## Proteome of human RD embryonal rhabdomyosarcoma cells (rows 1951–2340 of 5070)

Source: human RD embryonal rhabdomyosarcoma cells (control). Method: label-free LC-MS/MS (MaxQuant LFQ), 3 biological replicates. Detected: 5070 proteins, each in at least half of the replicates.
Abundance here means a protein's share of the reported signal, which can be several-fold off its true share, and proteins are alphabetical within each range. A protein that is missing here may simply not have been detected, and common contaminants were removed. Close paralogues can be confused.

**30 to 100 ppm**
ABAT; ACAA1; ACO1; ACOX3; ACSL1; ACSL4; ADD3; ADGRE5; ADI1; ADK; ADRM1; AKAP8; AKAP8L; ALCAM; ALDH4A1; ANAPC1; ANAPC7; ANO10; ANP32E; ANTXR1; AP1B1.
AP1M1; APOL2; APOO; ARHGAP1; ARHGAP6; ARHGEF18; ARL8B; ARMC10; ARPC5L; ATL2; ATP6V0A1; ATP6V0D1; ATP6V1C1; ATP6V1H; AUP1; BAZ2A; BCKDHA; BIN1; BOLA2; BPNT2; C9orf78.
CAP2; CAPG; CCDC134; CCDC158; CD320; CD47; CD63; CD99; CDK11B; CDK4; CDK5RAP3; CEP170; CERS6; CFAP20; CHCHD6; CHID1; CHMP2A; CHMP7; CHORDC1; CIAO1; CISD1.
CLASP1; CLASP2; CLIP2; CLPTM1L; CLUH; CNPY3; COASY; COIL; COPS6; COPZ1; COQ9; COX20; CPT1A; CRAT; CRNKL1; CSTF2; CTR9; CTSC; CUL1; CUL2; CWC15.
CWC22; CWF19L1; DAG1; DCTN3; DDAH2; DDR2; DDX41; DDX56; DFFA; DHODH; DHRS4; DHRS7; DHX37; DIMT1; DNAJC13; DNAJC3; DNPEP; DOLPP1; DPF2; DPM3; DYNC1I2.
DYNC1LI2; DYNLRB1; ECSIT; EDC4; EED; EEF1E1; EIF2B1; EIF2B2; EIF2B3; EIF3J; ELOVL5; EMC8; ENDOD1; ETF1; EXOSC6; FAM241A; FECH; FHL2; FKBP7; FN1; FNBP1L.
FSTL1; GAPVD1; GAR1; GAS1; GATAD2B; GATD1; GCSH; GDI1; GET3; GLB1; GLRX; GLTP; GLYR1; GNB4; GNPAT; GOLGA5; GOSR2; GPAA1; GPAT4; GPS1; GRHPR.
GSTK1; GTF2H2C/GTF2H2; GTF3C2; GTF3C3; H1-3; HIP1R; HMGCL; HNRNPLL; HPCAL1/HPCA; HRAS; HSP90AB4P; HSPA4L; HSPBP1; IDH3G; IMP4; ISCU; ISOC2; IST1; ITCH; ITGA5; ITPR1.
IWS1; JAGN1; JPT1; KANSL1; KIAA2013; KIF2A; KIF4A; LPCAT1; LRRFIP1; LSM3; LSM4; LSM8; LUC7L; LUC7L2; LYPLA1; MAD2L1; MAN1B1; MAN2C1; MAP2K2; MAP4K4; MAP7D1.
MARS2; MBOAT7; MCTS1; MECR; MFN2; MIA2; MICU1; MLIP; MMP14; MMS19; MON2; MPC2; MPDU1; MPRIP; MRPL10; MRPL21; MRPL22; MRPL28; MRPL40; MRPL48; MRPL53.
MRPS11; MRPS12; MRPS16; MRPS31; MT-ATP6; MT-ATP8; MT2A/MT1X/MT1G; MTPAP; MYO6; NAXE; NCBP2; NCEH1; NCSTN; NDUFA10; NDUFA2; NDUFB9; NDUFS7; NDUFS8; NGDN; NHLRC2; NID1.
NIPBL; NLE1; NME4; NOL11; NOL7; NOL8; NOP10; NOSIP; NPC1; NRM; NUDT9; NUFIP2; NUP43; OASL; OGA; OSTF1; P3H2; P3H4; PAFAH1B2; PAIP1; PALS2.
PARN; PARVA; PBK; PCNP; PDCD4; PDIA5; PDLIM7; PFDN1; PFKL; PHIP; PHPT1; PICALM; PIN1; PITPNB; PLBD2; PLCG1; PLRG1; PML; POLR2E; PPA2; PPAT.
PPP1R7; PPP2R5D; PPP6C; PQBP1; PRKAA1; PRPS1; PSPH; PTGFRN; PTMS; PUM1; PUM3; PUS7; PYCR3; QRSL1; RABGAP1; RALB; RAP1GDS1; RARS2; RBM26; RBMXL1; RCN2.
RFC3; RPA3; RRAGC/RRAGD; RRP15; RSF1; RYBP; S100A4; SARDH; SCAF4; SCO1; SCO2; SDAD1; SDF2L1; SEC23IP; SF3B4; SGCD; SIX1; SKIC8; SLC25A4; SLC38A4; SMAP.
SMARCB1; SMARCD1; SMC5; SMC6; SMNDC1; SMS; SNX1; SNX27; SNX6; SOAT1; SOD2; STAU1; STC2; STX12; STXBP3; SUGT1; SYNE1; SYNE2; SYNJ2BP; SYNM; TACO1.
TASOR; TATDN1; TBC1D15; TBCD; TCEA3; TFB1M; TFIP11; THYN1; TIGAR; TIMM10; TM9SF1; TMA7; TMEM205; TMEM209; TMEM41B; TMOD3; TOR1A; TOR1B; TP53; TP53I3; TPP1.
TRAM1; TRIM33; TRIP13; TRIR; TRMT1; TSG101; TTC1; TUBA1C; TWF1; TWF2; UBE2K; UBE2Z; UBXN4; UCHL5; UMPS; UNC45A; UQCR10; URB1; URB2; UROD; VKORC1L1.
VPS45; WDR77; XRCC1; ZC3HAV1L; ZC3HC1; ZMAT2; ZMYM3; ZMYM4; ZMYND8; ZNF207; ZNF512; ZNF787.